Rattus norvegicus Fam193a Family with sequence similarity 193, member A [D3ZIG8]

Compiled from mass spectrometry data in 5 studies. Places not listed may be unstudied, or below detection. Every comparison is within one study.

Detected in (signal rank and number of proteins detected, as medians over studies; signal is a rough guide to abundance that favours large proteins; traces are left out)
  heart primordium — rank 2400 of 7200 (1 study)
  primitive heart tube — rank 2700 of 7100 (1 study)
  neurointermediate lobe of pituitary — rank 3200 of 7000 (1 study)
  cultured neuronal cells — rank 4300 of 6300 (1 study)
  INS-1E cells — rank 6700 of 10000 (1 study)

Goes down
  rat INS-1E insulinoma cells | thapsigargin 200 nM (16 h) vs untreated | 1.4-fold (n=2)
  rat INS-1E insulinoma cells | thapsigargin 200 nM (24 h) vs untreated | 1.6-fold (n=2)